Aedes aegypti 5572925, Isocitrate dehydrogenase [A0A1S4FPD7]

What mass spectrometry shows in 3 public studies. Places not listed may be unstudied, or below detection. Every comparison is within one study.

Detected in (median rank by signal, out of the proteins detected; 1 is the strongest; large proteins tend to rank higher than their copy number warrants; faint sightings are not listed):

* adult female; rank 210 of 450 (1 study)
* testis (Aedes aegypti with Wolbachia pipientis); rank 540 of 2400 (1 study)
* embryo (Aedes aegypti with Wolbachia pipientis); rank 720 of 1000 (1 study)
* Aag-2 cells; rank 920 of 1400 (1 study)

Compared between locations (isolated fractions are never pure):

* early embryo vs testis [Aedes aegypti]: 3-fold lower (n=3)